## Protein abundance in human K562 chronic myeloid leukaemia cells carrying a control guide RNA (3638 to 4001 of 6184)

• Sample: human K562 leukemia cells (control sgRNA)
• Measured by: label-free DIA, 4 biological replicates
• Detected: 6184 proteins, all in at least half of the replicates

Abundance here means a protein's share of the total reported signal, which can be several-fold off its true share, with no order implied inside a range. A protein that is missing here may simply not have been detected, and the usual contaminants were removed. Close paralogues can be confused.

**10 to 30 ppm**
• ACAD8 Isobutyryl-CoA dehydrogenase, mitochondrial
• ACADSB Short/branched chain specific acyl-CoA dehydrogenase, mitochondrial
• ACP2 Lysosomal acid phosphatase
• AIFM2 Ferroptosis suppressor protein 1
• AKR1C2 Aldo-keto reductase family 1 member C2
• ALG10/ALG10B Dol-P-Glc:Glc(2)Man(9)GlcNAc(2)-PP-Dol alpha-1,2-glucosyltransferase
• ALKBH5 RNA demethylase ALKBH5
• ANKFY1 Rabankyrin-5
• ANKRD16 Ankyrin repeat domain-containing protein 16
• ANKRD27 Ankyrin repeat domain-containing protein 27
• ANKRD35 Ankyrin repeat domain-containing protein 35
• ANXA4 Annexin A4
• ARHGEF7 Rho guanine nucleotide exchange factor 7
• ASCC1 Activating signal cointegrator 1 complex subunit 1
• ATAD1 Outer mitochondrial transmembrane helix translocase
• ATG16L1 Autophagy-related protein 16-1
• ATG9A Autophagy-related protein 9A
• ATPAF1 ATP synthase mitochondrial F1 complex assembly factor 1
• ATXN3 Ataxin-3
• BAG4 BAG family molecular chaperone regulator 4
• BAIAP2 BAR/IMD domain-containing adapter protein 2
• BAK1 Bcl-2 homologous antagonist/killer
• BCAP29 B-cell receptor-associated protein 29
• BCL7B B-cell CLL/lymphoma 7 protein family member B
• BICD2 Protein bicaudal D homolog 2
• BLOC1S1 Biogenesis of lysosome-related organelles complex 1 subunit 1
• BLOC1S5 Biogenesis of lysosome-related organelles complex 1 subunit 5
• BMI1 Polycomb complex protein BMI-1
• BRAT1 Integrator complex assembly factor BRAT1
• BRD7 Bromodomain-containing protein 7
• BRD8 Bromodomain-containing protein 8
• BTAF1 TATA-binding protein-associated factor 172
• C19orf47 Uncharacterized protein C19orf47
• C19orf53 Leydig cell tumor 10 kDa protein homolog
• C2CD2L Phospholipid transfer protein C2CD2L
• C2orf49 Ashwin
• C5orf22 UPF0489 protein C5orf22
• C6orf47 Uncharacterized protein C6orf47
• CBFA2T3 Protein CBFA2T3
• CBX4 E3 SUMO-protein ligase CBX4
• CCDC174 Coiled-coil domain-containing protein 174
• CCDC43 Coiled-coil domain-containing protein 43
• CCNDBP1 Cyclin-D1-binding protein 1
• CD53 Leukocyte surface antigen CD53
• CD58 Lymphocyte function-associated antigen 3
• CDAN1 Codanin-1
• CDK5RAP1 Mitochondrial tRNA methylthiotransferase CDK5RAP1
• CDK5RAP2 CDK5 regulatory subunit-associated protein 2
• CENPH Centromere protein H
• CEP44 Centrosomal protein of 44 kDa
• CETN3 Centrin-3
• CHD2 Chromodomain-helicase-DNA-binding protein 2
• CHMP4C Charged multivesicular body protein 4c
• CHMP6 Charged multivesicular body protein 6
• CIAO2B Cytosolic iron-sulfur assembly component 2B
• CLCN3 H(+)/Cl(-) exchange transporter 3
• CLGN Calmegin
• CNOT6L CCR4-NOT transcription complex subunit 6-like
• COG2 Conserved oligomeric Golgi complex subunit 2
• COG4 Conserved oligomeric Golgi complex subunit 4
• COG7 Conserved oligomeric Golgi complex subunit 7
• COMMD7 COMM domain-containing protein 7
• COMTD1 Catechol O-methyltransferase domain-containing protein 1
• COPS7B COP9 signalosome complex subunit 7b
• CORO2A Coronin-2A
• COX19 Cytochrome c oxidase assembly protein COX19
• CPD Carboxypeptidase D
• CRIPT Cysteine-rich PDZ-binding protein
• CST3 Cystatin-C
• CTCF Transcriptional repressor CTCF
• CTDP1 RNA polymerase II subunit A C-terminal domain phosphatase
• CUSTOS Protein CUSTOS
• CYP51A1 Lanosterol 14-alpha demethylase
• DCAF1 DDB1- and CUL4-associated factor 1
• DCAF15 DDB1- and CUL4-associated factor 15
• DCP1A mRNA-decapping enzyme 1A
• DCTN4 Dynactin subunit 4
• DCTN6 Dynactin subunit 6
• DDA1 DET1- and DDB1-associated protein 1
• DDX20 Probable ATP-dependent RNA helicase DDX20
• DDX28 Probable ATP-dependent RNA helicase DDX28
• DLGAP4 Disks large-associated protein 4
• DMAC2 Distal membrane-arm assembly complex protein 2
• DPP9 Dipeptidyl peptidase 9
• DPYS/CRMP1/DPYSL3 Dihydropyrimidinase
• DSCC1 Sister chromatid cohesion protein DCC1
• DSN1 Kinetochore-associated protein DSN1 homolog
• DTNBP1 Dysbindin
• DYRK1A Dual specificity tyrosine-phosphorylation-regulated kinase 1A
• EEF1AKMT4 EEF1A lysine methyltransferase 4
• EEF2K Eukaryotic elongation factor 2 kinase
• EEFSEC Selenocysteine-specific elongation factor
• EFL1 Elongation factor-like GTPase 1
• EHMT1 Histone-lysine N-methyltransferase EHMT1
• EIF4E2 Eukaryotic translation initiation factor 4E type 2
• ELP4 Elongator complex protein 4
• EMC10 ER membrane protein complex subunit 10
• EMC6 ER membrane protein complex subunit 6
• EP400 E1A-binding protein p400
• ERBIN Erbin
• ERGIC1 Endoplasmic reticulum-Golgi intermediate compartment protein 1
• EXOC8 Exocyst complex component 8
• EYA3 Protein phosphatase EYA3
• FADS3 Fatty acid desaturase 3
• FAM120B Constitutive coactivator of peroxisome proliferator-activated receptor gamma
• FAM20B Glycosaminoglycan xylosylkinase
• FAM3C Protein FAM3C
• FAM8A1 Protein FAM8A1
• FBXL18 F-box/LRR-repeat protein 18
• FBXO30 F-box only protein 30
• FBXO6 F-box only protein 6
• FBXO7 F-box only protein 7
• FKBP9 Peptidyl-prolyl cis-trans isomerase FKBP9
• FMR1 Fragile X messenger ribonucleoprotein 1
• FSAF1 40S small subunit processome assembly factor 1
• FXN Frataxin, mitochondrial
• GBE1 1,4-alpha-glucan-branching enzyme
• GHDC GH3 domain-containing protein
• GINS3 DNA replication complex GINS protein PSF3
• GNA11 Guanine nucleotide-binding protein subunit alpha-11
• GOLGA3 Golgin subfamily A member 3
• GOLGA4 Golgin subfamily A member 4
• GRK6 G protein-coupled receptor kinase 6
• GSK3B Glycogen synthase kinase-3 beta
• GTF3C2 General transcription factor 3C polypeptide 2
• GTF3C4 General transcription factor 3C polypeptide 4
• HACL1 2-hydroxyacyl-CoA lyase 1
• HAUS8 HAUS augmin-like complex subunit 8
• HDHD3 Haloacid dehalogenase-like hydrolase domain-containing protein 3
• HEATR3 HEAT repeat-containing protein 3
• HINT3 Adenosine 5'-monophosphoramidase HINT3
• HSP90AA4P Putative heat shock protein HSP 90-alpha A4
• HSP90AB4P Putative heat shock protein HSP 90-beta 4
• HSPA13 Heat shock 70 kDa protein 13
• ICAM2 Intercellular adhesion molecule 2
• ILK Scaffold protein ILK
• INPP5B Type II inositol 1,4,5-trisphosphate 5-phosphatase
• INTS1 Integrator complex subunit 1
• INTS10 Integrator complex subunit 10
• INTS6 Integrator complex subunit 6
• INTS9 Integrator complex subunit 9
• IQSEC1 IQ motif and SEC7 domain-containing protein 1
• IRF2BPL Probable E3 ubiquitin-protein ligase IRF2BPL
• ITPR1 Inositol 1,4,5-trisphosphate-gated calcium channel ITPR1
• JTB Protein JTB
• KAT7 Histone acetyltransferase KAT7
• KATNA1 Katanin p60 ATPase-containing subunit A1
• KCMF1 E3 ubiquitin-protein ligase KCMF1
• KDM2B Lysine-specific demethylase 2B
• KSR1 Kinase suppressor of Ras 1
• KYAT1 Kynurenine--oxoglutarate transaminase 1
• LAMTOR5 Ragulator complex protein LAMTOR5
• LEKR1 Protein LEKR1
• LEMD3 Inner nuclear membrane protein Man1
• LMAN2L VIP36-like protein
• LRCH4 Leucine-rich repeat and calponin homology domain-containing protein 4
• LRPAP1 Alpha-2-macroglobulin receptor-associated protein
• LRSAM1 E3 ubiquitin-protein ligase LRSAM1
• MAD2L1BP MAD2L1-binding protein
• MAFG/MAFK/MAFF Transcription factor MafG
• MAGI1 Membrane-associated guanylate kinase, WW and PDZ domain-containing protein 1
• MAPK9 Mitogen-activated protein kinase 9
• MAPKAPK3 MAP kinase-activated protein kinase 3
• MARK2 Serine/threonine-protein kinase MARK2
• MDP1 Magnesium-dependent phosphatase 1
• MEAF6 Chromatin modification-related protein MEAF6
• MEAK7 MTOR-associated protein MEAK7
• MED1 Mediator of RNA polymerase II transcription subunit 1
• MED14 Mediator of RNA polymerase II transcription subunit 14
• MED23 Mediator of RNA polymerase II transcription subunit 23
• MEN1 Menin
• METTL14 N(6)-adenosine-methyltransferase non-catalytic subunit METTL14
• METTL5 rRNA N(6)-adenosine-methyltransferase METTL5
• MICU1 Calcium uptake protein 1, mitochondrial
• MIER1 Mesoderm induction early response protein 1
• MIOS GATOR2 complex protein MIOS
• MNAT1 CDK-activating kinase assembly factor MAT1
• MOB2 MOB kinase activator 2
• MON1B Vacuolar fusion protein MON1 homolog B
• MON2 Protein MON2 homolog
• MRPL57 Large ribosomal subunit protein mL63
• MTHFS 5-formyltetrahydrofolate cyclo-ligase
• MUL1 Mitochondrial ubiquitin ligase activator of NFKB 1
• MYD88 Myeloid differentiation primary response protein MyD88
• MYO19 Unconventional myosin-XIX
• NAA30 N-alpha-acetyltransferase 30
• NADSYN1 Glutamine-dependent NAD(+) synthetase
• NCBP2AS2 Protein NCBP2AS2
• NCKIPSD NCK-interacting protein with SH3 domain
• NDUFA7 NADH dehydrogenase [ubiquinone] 1 alpha subcomplex subunit 7
• NDUFAF7 Protein arginine methyltransferase NDUFAF7, mitochondrial
• NECAP1 Adaptin ear-binding coat-associated protein 1
• NF1 Neurofibromin
• NFE2 Transcription factor NF-E2 45 kDa subunit
• NFKB1 Nuclear factor NF-kappa-B p105 subunit
• NFKB2 Nuclear factor NF-kappa-B p100 subunit
• NIPSNAP1 Protein NipSnap homolog 1
• NME7 Nucleoside diphosphate kinase homolog 7
• NOM1 Nucleolar MIF4G domain-containing protein 1
• NRBF2 Nuclear receptor-binding factor 2
• NSMCE1 Non-structural maintenance of chromosomes element 1 homolog
• NSMCE2 E3 SUMO-protein ligase NSE2
• NSUN6 tRNA (cytosine(72)-C(5))-methyltransferase NSUN6
• NUB1 NEDD8 ultimate buster 1
• NUDT8 Mitochondrial coenzyme A diphosphatase NUDT8
• NUDT9 ADP-ribose pyrophosphatase, mitochondrial
• NXPH4 Neurexophilin-4
• ORC4 Origin recognition complex subunit 4
• ORC6 Origin recognition complex subunit 6
• OSBPL9 Oxysterol-binding protein-related protein 9
• PAK4 Serine/threonine-protein kinase PAK 4
• PAPSS2 Bifunctional 3'-phosphoadenosine 5'-phosphosulfate synthase 2
• PCCB Propionyl-CoA carboxylase beta chain, mitochondrial
• PCF11 Pre-mRNA cleavage complex 2 protein Pcf11
• PEX19 Peroxisomal biogenesis factor 19
• PEX6 Peroxisomal ATPase PEX6
• PHAX Phosphorylated adapter RNA export protein
• PHF19 PHD finger protein 19
• PHF3 PHD finger protein 3
• PINX1 PIN2/TERF1-interacting telomerase inhibitor 1
• PIR Pirin
• PLEKHF1 Pleckstrin homology domain-containing family F member 1
• PLPP6 Polyisoprenoid diphosphate/phosphate phosphohydrolase PLPP6
• PLXNA1 Plexin-A1
• POGLUT3 Protein O-glucosyltransferase 3
• POLB DNA polymerase beta
• POLR2M DNA-directed RNA polymerase II subunit GRINL1A
• POP5 Ribonuclease P/MRP protein subunit POP5
• POU2F1 POU domain, class 2, transcription factor 1
• PPFIA1 Liprin-alpha-1
• PPM1A Protein phosphatase 1A
• PPM1E Protein phosphatase 1E
• PPP1R21 Protein phosphatase 1 regulatory subunit 21
• PPP2R5E Serine/threonine-protein phosphatase 2A 56 kDa regulatory subunit epsilon isoform
• PPP3CB/PPP3CA Serine/threonine-protein phosphatase 2B catalytic subunit beta isoform
• PRAMEF22/PRAMEF19/PRAMEF18 PRAME family member 22
• PRIM2 DNA primase large subunit
• PRKAB1 5'-AMP-activated protein kinase subunit beta-1
• PRKD2 Serine/threonine-protein kinase D2
• PRKRIP1 PRKR-interacting protein 1
• PRMT6 Protein arginine N-methyltransferase 6
• PRORP Mitochondrial ribonuclease P catalytic subunit
• PTGR2 Prostaglandin reductase 2
• PTGR3 Prostaglandin reductase 3
• PTPMT1 Phosphatidylglycerophosphatase and protein-tyrosine phosphatase 1
• PURB Transcriptional regulator protein Pur-beta
• PYCARD Apoptosis-associated speck-like protein containing a CARD
• PYGL Glycogen phosphorylase, liver form
• QSOX1 Sulfhydryl oxidase 1
• QTRT2 Queuine tRNA-ribosyltransferase accessory subunit 2
• RAB12 Ras-related protein Rab-12
• RABEP1 Rab GTPase-binding effector protein 1
• RACGAP1 Rac GTPase-activating protein 1
• RAD18 E3 ubiquitin-protein ligase RAD18
• RASA1 Ras GTPase-activating protein 1
• RASA3 Ras GTPase-activating protein 3
• RBBP6 E3 ubiquitin-protein ligase RBBP6
• RETREG3 Reticulophagy regulator 3
• RFT1 Man(5)GlcNAc(2)-PP-dolichol translocation protein RFT1
• RILPL1 RILP-like protein 1
• RIOK2 Serine/threonine-protein kinase RIO2
• RIOK3 Serine/threonine-protein kinase RIO3
• RIOX1 Ribosomal oxygenase 1
• RIPK2 Receptor-interacting serine/threonine-protein kinase 2
• RMC1 Regulator of MON1-CCZ1 complex
• RMND1 Required for meiotic nuclear division protein 1 homolog
• RMND5A E3 ubiquitin-protein transferase RMND5A
• RNF113A E3 ubiquitin-protein ligase RNF113A
• RNF5 E3 ubiquitin-protein ligase RNF5
• RPAP1 RNA polymerase II-associated protein 1
• RSRC2 Arginine/serine-rich coiled-coil protein 2
• S100A2 Protein S100-A2
• SCAF11 Protein SCAF11
• SDAD1 Protein SDA1 homolog
• SDE2 Splicing regulator SDE2
• SEC24B Protein transport protein Sec24B
• SFSWAP Splicing factor, suppressor of white-apricot homolog
• SFXN4 Sideroflexin-4
• SGF29 SAGA-associated factor 29
• SGPP1 Sphingosine-1-phosphate phosphatase 1
• SLC25A25 Mitochondrial adenyl nucleotide antiporter SLC25A25
• SLC25A6 ADP/ATP translocase 3
• SLC30A5 Proton-coupled zinc antiporter SLC30A5
• SLC30A9 Proton-coupled zinc antiporter SLC30A9, mitochondrial
• SLC39A11 Zinc transporter ZIP11
• SLC39A14 Metal cation symporter ZIP14
• SLC67A1 Solute carrier family 67 member A1
• SLC7A6 Y+L amino acid transporter 2
• SLC7A6OS Probable RNA polymerase II nuclear localization protein SLC7A6OS
• SLU7 Pre-mRNA-splicing factor SLU7
• SMAD2 Mothers against decapentaplegic homolog 2
• SMC6 Structural maintenance of chromosomes protein 6
• SP3 Transcription factor Sp3
• SPTLC2 Serine palmitoyltransferase 2
• SPTY2D1 Protein SPT2 homolog
• SSBP2 Single-stranded DNA-binding protein 2
• SSBP4 Single-stranded DNA-binding protein 4
• STARD10 START domain-containing protein 10
• STON2 Stonin-2
• STRN3 Striatin-3
• SUGP1 SURP and G-patch domain-containing protein 1
• TAB1 TGF-beta-activated kinase 1 and MAP3K7-binding protein 1
• TARBP2 RISC-loading complex subunit TARBP2
• TASOR Protein TASOR
• TBC1D4/TBC1D1 TBC1 domain family member 4
• TBC1D5 TBC1 domain family member 5
• TCF12 Transcription factor 12
• TDRKH Tudor and KH domain-containing protein
• TENT2 Poly(A) RNA polymerase GLD2
• TERF2 Telomeric repeat-binding factor 2
• TGFB1 Transforming growth factor beta-1 proprotein
• TGS1 Trimethylguanosine synthase
• TIMM9 Mitochondrial import inner membrane translocase subunit Tim9
• TMED8 Protein TMED8
• TMEM160 Transmembrane protein 160
• TMEM161B Transmembrane protein 161B
• TMEM167B Protein kish-B
• TMEM63A Mechanosensitive cation channel TMEM63A
• TMSB10 Thymosin beta-10
• TNFRSF10B Tumor necrosis factor receptor superfamily member 10B
• TNKS1BP1 182 kDa tankyrase-1-binding protein
• TOM1 Target of Myb1 membrane trafficking protein
• TOMM22 Mitochondrial import receptor subunit TOM22 homolog
• TONSL Tonsoku-like protein
• TRADD Tumor necrosis factor receptor type 1-associated DEATH domain protein
• TRAPPC11 Trafficking protein particle complex subunit 11
• TRAPPC12 Trafficking protein particle complex subunit 12
• TRAPPC6B Trafficking protein particle complex subunit 6B
• TRIQK Triple QxxK/R motif-containing protein
• TRMT61A tRNA (adenine(58)-N(1))-methyltransferase catalytic subunit TRMT61A
• TRRAP Transformation/transcription domain-associated protein
• TSC22D2/TSC22D1/TSC22D4 TSC22 domain family protein 2
• TSR2 Pre-rRNA-processing protein TSR2 homolog
• TXNDC9 Thioredoxin domain-containing protein 9
• UBE2H Ubiquitin-conjugating enzyme E2 H
• UBE2Q1 Ubiquitin-conjugating enzyme E2 Q1
• UBR2 E3 ubiquitin-protein ligase UBR2
• USP16 Ubiquitin carboxyl-terminal hydrolase 16
• USP19 Ubiquitin carboxyl-terminal hydrolase 19
• VARS2 Valine--tRNA ligase, mitochondrial
• VIRMA Protein virilizer homolog
• VPS33A Vacuolar protein sorting-associated protein 33A
• VPS37B Vacuolar protein sorting-associated protein 37B
• VPS4B Vacuolar protein sorting-associated protein 4B
• VPS52 Vacuolar protein sorting-associated protein 52 homolog
• VSIR V-type immunoglobulin domain-containing suppressor of T-cell activation
• VTI1B Vesicle transport through interaction with t-SNAREs homolog 1B
• WARS2 Tryptophan--tRNA ligase, mitochondrial
• WASHC4 WASH complex subunit 4
• WASHC5 WASH complex subunit 5
• WDFY1 WD repeat and FYVE domain-containing protein 1
• WDR6 tRNA (34-2'-O)-methyltransferase regulator WDR6
• WDR89 WD repeat-containing protein 89
• WNK1 Serine/threonine-protein kinase WNK1
• XIAP E3 ubiquitin-protein ligase XIAP
• XRN1 5'-3' exoribonuclease 1
• ZFAND1 AN1-type zinc finger protein 1
• ZFYVE19 Abscission/NoCut checkpoint regulator
• ZMIZ1 Zinc finger MIZ domain-containing protein 1
• ZMYM3 Zinc finger MYM-type protein 3
• ZNF24 Zinc finger protein 24
• ZNF385A Zinc finger protein 385A
• ZNF428 Zinc finger protein 428
• ZNF592 Zinc finger protein 592